# PRC1 – Protein regulator of cytokinesis 1, Gallus gallus [A0A8V0X6G3]

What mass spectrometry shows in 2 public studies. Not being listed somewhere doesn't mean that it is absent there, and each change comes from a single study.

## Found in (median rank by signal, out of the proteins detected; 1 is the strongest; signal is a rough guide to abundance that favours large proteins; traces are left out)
• DT40 cells — rank 1500 of 4100 (1 study)

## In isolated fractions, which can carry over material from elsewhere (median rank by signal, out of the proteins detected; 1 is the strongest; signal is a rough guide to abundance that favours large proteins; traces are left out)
• DT40 cells, chromatin — rank 700 of 4200 (1 study)

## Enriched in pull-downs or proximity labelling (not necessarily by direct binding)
• pull-downs of centriolar satellites from sucrose gradient fractions of chicken DT40 cells expressing PCM1-GFP | anti-GFP pull-down of PCM1-GFP vs IgG control pull-down | 50x (n=5)
• pull-downs of centriolar satellites from sucrose gradient fractions of chicken STIL knockout DT40 cells expressing PCM1-GFP | anti-GFP pull-down of PCM1-GFP vs IgG control pull-down, in STIL knockout cells | 18x (n=4)
• pull-downs of centriolar satellites from sucrose gradient fractions of chicken CEP152 knockout DT40 cells expressing PCM1-GFP | anti-GFP pull-down of PCM1-GFP vs IgG control pull-down, in CEP152 knockout cells | quantified only in anti-GFP PCM1 (n=3)